**Plasma lipids in current smokers versus never smokers in the COPDGene cohort**

COPDGene recruited adults aged 45 to 80 with at least ten pack-years of smoking, many of whom have COPD, together with healthy never-smoking controls. Here plasma from people who still smoked is compared with that of never smokers. The measurements come from the lipid-focused positive-ion method of a commercial untargeted LC-MS/MS platform.

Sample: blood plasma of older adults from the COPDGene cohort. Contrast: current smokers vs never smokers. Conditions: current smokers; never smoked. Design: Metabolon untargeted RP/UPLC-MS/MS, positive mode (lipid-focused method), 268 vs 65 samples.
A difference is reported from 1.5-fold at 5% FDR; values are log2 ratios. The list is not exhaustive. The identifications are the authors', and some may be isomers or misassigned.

Of 199 compounds compared, none was higher and 1 lower in “current smokers” than in “never smoked”.

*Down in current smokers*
beta-Cryptoxanthin: -1.0.

Beta-cryptoxanthin is a carotenoid that comes mainly from fruit such as oranges, and low blood levels in smokers are commonly attributed to lower fruit intake and to oxidative consumption. The smokers include many people with COPD, whereas the never smokers were recruited as healthy controls, so disease may also contribute.